Pentatricopeptide repeat-containing protein At5g48910 (PCMP-H38), Arabidopsis thaliana

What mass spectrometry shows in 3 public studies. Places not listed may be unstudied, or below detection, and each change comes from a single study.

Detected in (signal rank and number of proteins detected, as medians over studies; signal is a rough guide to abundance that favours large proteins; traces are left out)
• whole plant	no. 5400 of 10000 (1 study)

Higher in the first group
• lon1-1 mutant vs wild type Col-0 [8-day-old dark-grown seedlings of Arabidopsis thaliana]: 2.9× (n=3)

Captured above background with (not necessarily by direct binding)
• UV crosslinked vs non-crosslinked oligo(dT) capture [oligo(dT) RNA interactome capture pull-downs from leaves of mature Arabidopsis thaliana Col-0 plants]: 6.1× (n=4)